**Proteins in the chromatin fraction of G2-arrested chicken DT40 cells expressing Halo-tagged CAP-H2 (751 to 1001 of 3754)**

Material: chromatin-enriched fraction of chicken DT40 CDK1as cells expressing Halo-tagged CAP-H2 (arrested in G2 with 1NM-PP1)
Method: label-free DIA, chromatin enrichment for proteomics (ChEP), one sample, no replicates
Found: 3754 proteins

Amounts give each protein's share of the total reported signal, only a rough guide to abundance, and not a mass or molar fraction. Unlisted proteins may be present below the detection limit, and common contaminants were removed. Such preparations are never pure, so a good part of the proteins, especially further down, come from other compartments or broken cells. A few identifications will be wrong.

Rank	Gene	Name	Share (ppm)
751	ZNF516	Zinc finger protein 516	140
752	DNAJA2	DnaJ heat shock protein family (Hsp40) member A2	140
753	CALM	Calmodulin	140
754	REXO4	RNA exonuclease 4	140
755	EWSR1	EWS RNA binding protein 1	140
756	DDX52	ATP-dependent RNA helicase	140
757	CRIP1	Cysteine rich protein 1	140
758	METAP1	Methionine aminopeptidase 1	140
759	NFRKB	Nuclear factor related to kappaB binding protein	140
760	KIF23	Kinesin-like protein	140
761	CRNKL1	Crooked neck pre-mRNA splicing factor 1	140
762	CBR3	carbonyl reductase (NADPH)	140
763	GEMIN5	Gem nuclear organelle associated protein 5	140
764	NCAPG	Non-SMC condensin I complex subunit G	140
765	AKAP8	A-kinase anchoring protein 8	140
766	TMOD2	Tropomodulin 2	140
767	CHEK1	Serine/threonine-protein kinase Chk1	140
768	PPA1	Inorganic pyrophosphatase	140
769	C2H6orf52	tRNA selenocysteine-associated protein 1	140
770	LOC121108727	THO complex 6	140
771	CENPE	Centromere protein E	140
772	MTHFD1	C-1-tetrahydrofolate synthase, cytoplasmic	140
773	NCOA5	Nuclear receptor coactivator 5	140
774	DHX33	RNA helicase	140
775	BAAT	Bile acid-CoA:amino acid N-acyltransferase	140
776	SMC4	Structural maintenance of chromosomes protein	140
777	ZMAT2	Zinc finger matrin-type 2	140
778	PPWD1	peptidylprolyl isomerase	140
779	CORO1C	Coronin	140
780	POLE	DNA polymerase epsilon catalytic subunit	140
781	SURF6	Surfeit 6	140
782	NRF1	Nuclear respiratory factor 1	140
783	PAPD5	Terminal nucleotidyltransferase 4B	140
784	POLA2	DNA polymerase alpha subunit B	140
785	SMARCD2	SWI/SNF related, matrix associated, actin dependent regulator of chromatin, subfamily d, member 2	140
786	PHF14	PHD finger protein 14	140
787	TCF20	Transcription factor 20	140
788	LOC107049046	Large ribosomal subunit protein uL22	140
789	CCDC50	Coiled-coil domain-containing protein 50	140
790	NIP7	60S ribosome subunit biogenesis protein NIP7 homolog	140
791	TBL3	Transducin beta like 3	140
792	PSMC3	Proteasome 26S subunit, ATPase 3	140
793	TNRC6A	Trinucleotide repeat containing adaptor 6A	140
794	FRG1BP	Protein FRG1	140
795	SMARCC2	SWI/SNF related, matrix associated, actin dependent regulator of chromatin subfamily c member 2	140
796	EED	Polycomb protein EED	140
797	C1orf131	Chromosome 1 open reading frame 131	140
798	FNBP4	Formin binding protein 4	140
799	PHF10	PHD finger protein 10	140
800	TCF12	Transcription factor 12	140
801	GPATCH8	G-patch domain containing 8	140
802	NOP16	Nucleolar protein 16	140
803	NRDE2	NRDE-2, necessary for RNA interference, domain containing	140
804	ABRAXAS1	BRCA1-A complex subunit Abraxas 1	140
805	NIFK	Nucleolar protein interacting with the FHA domain of MKI67	140
806	RPL32	60S ribosomal protein L32	140
807	KIAA1429	Vir like m6A methyltransferase associated	140
808	RCL1	RNA terminal phosphate cyclase like 1	140
809	ZBTB11	Zinc finger and BTB domain containing 11	140
810	ISY1	ISY1 splicing factor homolog	140
811	NXF1	Nuclear RNA export factor 1	140
812	EXO1	Exonuclease 1	130
813	ARID1A	AT-rich interaction domain 1A	130
814	SLC25A5	ADP/ATP translocase	130
815	GTF2B	Transcription initiation factor IIB	130
816	EIF2B	Eukaryotic translation initiation factor 2 subunit 2	130
817	RAE1	Rae1 protein homolog	130
818	DYNC1H1	Dynein cytoplasmic 1 heavy chain 1	130
819	RBM34	RNA binding motif protein 34	130
820	FASN	Fatty acid synthase	130
821	PARP3	Protein mono-ADP-ribosyltransferase PARP3	130
822	DDI2	Uncharacterized protein	130
823	POLR2C	RNA polymerase II subunit C	130
824	IRF8	Interferon regulatory factor 8	130
825	RPS2	Small ribosomal subunit protein uS5	130
826	RPF2	Ribosome production factor 2 homolog	130
827	GPS2	G protein pathway suppressor 2	130
828	TOPBP1	DNA topoisomerase II binding protein 1	130
829	SLU7	Pre-mRNA-splicing factor SLU7	130
830	TBCB	CAP-Gly domain-containing protein	130
831	ENY2	Transcription and mRNA export factor ENY2	130
832	CWF19L1	Inhibitor of nuclear factor kappa-B kinase subunit alpha	130
833	CFDP1	Craniofacial development protein 1	130
834	KDM5B	Lysine-specific demethylase 5B	130
835	LOC100857358	DNA helicase	130
836	RPS6KA5	Ribosomal protein S6 kinase alpha-5	130
837	AKR1A1	Aldo-keto reductase family 1 member A1	130
838	NELFE	Negative elongation factor E	130
839	PSMC2	26S proteasome regulatory subunit 7	130
840	RPS19BP1	Active regulator of SIRT1	130
841	EIF4G2	Eukaryotic translation initiation factor 4 gamma 2	130
842	URB1	URB1 ribosome biogenesis homolog	130
843	PPID	peptidylprolyl isomerase	130
844	MPHOSPH8	M-phase phosphoprotein 8	130
845	CWC22	Pre-mRNA-splicing factor CWC22 homolog	130
846	SNRNP27	U4/U6.U5 small nuclear ribonucleoprotein 27 kDa protein	130
847	MPHOSPH10	U3 small nucleolar ribonucleoprotein protein MPP10	130
848	DNA2	DNA replication ATP-dependent helicase/nuclease	130
849	A0A8V0X7S3	Eukaryotic translation initiation factor 3 subunit C N-terminal domain-containing protein	130
850	KDM3A	Lysine-specific demethylase 3A	130
851	IDH2	Isocitrate dehydrogenase	130
852	GCC1	GRIP and coiled-coil domain containing 1	130
853	POLR2E	DNA-directed RNA polymerase II subunit E	130
854	LOC424740	Uncharacterized protein	130
855	EZH2	Histone-lysine N-methyltransferase EZH2	130
856	FAM98B	Family with sequence similarity 98 member B	130
857	PGD	6-phosphogluconate dehydrogenase, decarboxylating	130
858	GSK3A	Glycogen synthase kinase-3 beta	130
859	DDX31	ATP-dependent RNA helicase	130
860	PDIA6	Protein disulfide-isomerase A6	130
861	EXOSC6	Exosome component 6	130
862	GSE1	Gse1 coiled-coil protein	130
863	NKTR	peptidylprolyl isomerase	130
864	A0A8V0X2U1	RRM domain-containing protein	130
865	GTF3C1	General transcription factor IIIC subunit 1	130
866	SFSWAP	Splicing factor SWAP	130
867	PAXIP1	PAX-interacting protein 1	120
868	UBN2	Ubinuclein 2	120
869	PWP2	PWP2 small subunit processome component	120
870	GTF2E1	General transcription factor IIE subunit 1	120
871	LOC107050992	Ribonucleoprotein, PTB binding 1	120
872	POLE3	DNA polymerase epsilon subunit 3	120
873	PFN2	Profilin	120
874	PHF6	PHD finger protein 6	120
875	CKAP5	Cytoskeleton associated protein 5	120
876	LRWD1	Leucine-rich repeat and WD repeat-containing protein 1	120
877	SLC25A4	ADP/ATP translocase	120
878	PBK	PDZ binding kinase	120
879	SGF29	SAGA-associated factor 29	120
880	STAG1	Cohesin subunit SA	120
881	SMC2	Structural maintenance of chromosomes protein	120
882	CDK2AP1	Cyclin dependent kinase 2 associated protein 1	120
883	CPSF2	Cleavage and polyadenylation specificity factor subunit 2	120
884	SUPT4H1	Transcription elongation factor SPT4	120
885	ZRANB2	Zinc finger Ran-binding domain-containing protein 2	120
886	RPP38	Ribonuclease P/MRP subunit p38	120
887	RPL7L1	Ribosomal protein L7 like 1	120
888	CDK12	Cyclin-dependent kinase 12	120
889	ARID3A	AT-rich interactive domain-containing protein 3	120
890	INTS1	Integrator complex subunit 1	120
891	PPIE	Peptidyl-prolyl cis-trans isomerase E	120
892	HSP90AB1	Heat shock protein 90 alpha family class B member 1	120
893	THOC3	THO complex 3	120
894	CHAF1B	Chromatin assembly factor 1 subunit B	120
895	SUN2	Sad1 and UNC84 domain containing 2	120
896	HSPA4	Heat shock 70 kDa protein 4	120
897	HMCES	Abasic site processing protein HMCES	120
898	PSMD3	Proteasome 26S subunit, non-ATPase 3	120
899	SASS6	Spindle assembly abnormal protein 6 homolog	120
900	RPL9	Large ribosomal subunit protein uL6	120
901	ADK	Adenosine kinase	120
902	DHFR	Dihydrofolate reductase	120
903	INTS13	Integrator complex subunit 13	120
904	DCAF1	DDB1 and CUL4 associated factor 1	120
905	LOC430766	Transitional endoplasmic reticulum ATPase	120
906	MAD2L1	MAD2 mitotic arrest deficient-like 1 (yeast)	120
907	RBM17	Splicing factor 45	120
908	PRC1	Protein regulator of cytokinesis 1	120
909	MAK16	Protein MAK16 homolog	120
910	NUDC	Nuclear migration protein nudC	120
911	HGH1	Protein HGH1 homolog	120
912	ILKAP	protein-serine/threonine phosphatase	120
913	ACAT2	Acetyl-CoA acetyltransferase 2	120
914	PA2G4	Proliferation-associated 2G4	120
915	SMNDC1	Survival of motor neuron-related-splicing factor 30	120
916	TPM3	Tropomyosin 3	120
917	UTP15	U3 small nucleolar RNA-associated protein 15 homolog	120
918	SEC31A	Protein transport protein Sec31A	120
919	PCNP	PEST proteolytic signal-containing nuclear protein	120
920	MED16	Mediator of RNA polymerase II transcription subunit 16	120
921	RPS26	40S ribosomal protein S26	120
922	LOC107055388	Mitogen-activated protein kinase kinase kinase kinase 1	120
923	DMAP1	DNA methyltransferase 1 associated protein 1	120
924	KDM1A	Lysine-specific histone demethylase	120
925	WDR33	WD repeat domain 33	120
926	HNRNPLL	Heteroous nuclear ribonucleoprotein L like	120
927	XPO4	Exportin-4	120
928	UBE4B	Ubiquitination factor E4B	120
929	ILF2	Interleukin enhancer binding factor 2	120
930	DOHH	Deoxyhypusine hydroxylase	120
931	NUDT21	Cleavage and polyadenylation specificity factor subunit 5	120
932	ATP5F1AZ	ATP synthase subunit alpha	120
933	PHF2	PHD finger protein 2	120
934	FANCD2	Fanconi anemia complementation group D2	120
935	CLP1	Polyribonucleotide 5'-hydroxyl-kinase Clp1	120
936	GLE1	mRNA export factor GLE1	120
937	SRM	Spermidine synthase	120
938	AKR7A2	Aldo-keto reductase family 7 like (gene/pseudogene)	120
939	NSMCE1	Non-structural maintenance of chromosomes element 1 homolog	120
940	MTBP	MDM2 binding protein	120
941	DDX19	RNA helicase	120
942	CCNT1	Cyclin T1	120
943	BDH1A	D-beta-hydroxybutyrate dehydrogenase, mitochondrial	120
944	NOL10	Nucleolar protein 10	120
945	TAF5	TATA-box binding protein associated factor 5	120
946	UBE2E1	Ubiquitin conjugating enzyme E2 E1	120
947	ARID2	AT-rich interaction domain 2	120
948	PSMD5	26S proteasome non-ATPase regulatory subunit 5	120
949	TRIP12	E3 ubiquitin-protein ligase	120
950	CDC27	Cell division cycle protein 27 homolog	110
951	TXNRD3	thioredoxin-disulfide reductase	110
952	PGK2	Phosphoglycerate kinase	110
953	QKI	KH domain-containing RNA-binding protein QKI	110
954	INTS9	Integrator complex subunit 9	110
955	SBNO1	Strawberry notch homolog 1	110
956	BCL7A	B-cell CLL/lymphoma 7 protein family member A	110
957	HNRNPUL1	Heterogeneous nuclear ribonucleoprotein U like 1	110
958	ARGLU1	Arginine and glutamate-rich protein 1	110
959	TTLL12	Tubulin tyrosine ligase like 12	110
960	CGGBP1	CGG triplet repeat binding protein 1	110
961	MGMT	Methylated-DNA--protein-cysteine methyltransferase	110
962	DCAF13	DDB1- and CUL4-associated factor 13	110
963	NOL9	Nucleolar protein 9	110
964	G3BP1	G3BP stress granule assembly factor 1	110
965	CSTF3	Cleavage stimulation factor subunit 3	110
966	GALK2	Galactokinase 2	110
967	MIF	Macrophage migration inhibitory factor	110
968	ZMYM4	Zinc finger MYM-type containing 4	110
969	NFX1	Nuclear transcription factor, X-box binding 1	110
970	SCYL1	N-terminal kinase-like protein	110
971	ARHGAP45	Rho GTPase activating protein 45	110
972	BRPF1	Bromodomain and PHD finger containing 1	110
973	ZFR2	Zinc finger RNA-binding protein	110
974	TAF9	Transcription initiation factor TFIID subunit 9	110
975	BZW1	eIF5-mimic protein 2	110
976	ZBTB10	Zinc finger and BTB domain containing 10	110
977	GPI	Glucose-6-phosphate isomerase	110
978	LIMD2	LIM domain containing 2	110
979	CAPG	Capping actin protein, gelsolin like	110
980	GNL2	Nucleolar GTP-binding protein 2	110
981	DGCR8	DGCR8, microprocessor complex subunit	110
982	HMGA1	High mobility group protein HMG-I/HMG-Y	110
983	UCHL5	Ubiquitin carboxyl-terminal hydrolase	110
984	XPO7	Exportin-7	110
985	NCBP2	Nuclear cap-binding protein subunit 2	110
986	EIF3D	Eukaryotic translation initiation factor 3 subunit D	110
987	CHAF1A	Chromatin assembly factor 1 subunit A	110
988	NPLOC4	NPL4 homolog, ubiquitin recognition factor	110
989	HMG14	Non-histone chromosomal protein HMG-14B	110
990	CDC42	Cell division control protein 42 homolog	110
991	DHX37	Activating signal cointegrator 1 complex subunit 3	110
992	ACSL3	long-chain-fatty-acid--CoA ligase	110
993	TERF2	Telomeric repeat binding factor 2	110
994	RPS6	Small ribosomal subunit protein eS6	110
995	GALK1	Galactokinase 1	110
996	RPL26L1	Large ribosomal subunit protein uL24	110
997	TICRR	TOPBP1 interacting checkpoint and replication regulator	110
998	COPB2	Coatomer subunit beta'	110
999	BRD7	Bromodomain containing 7	110
1000	KDM3B	Lysine-specific demethylase	110
1001	PCF11	PCF11 cleavage and polyadenylation factor subunit	110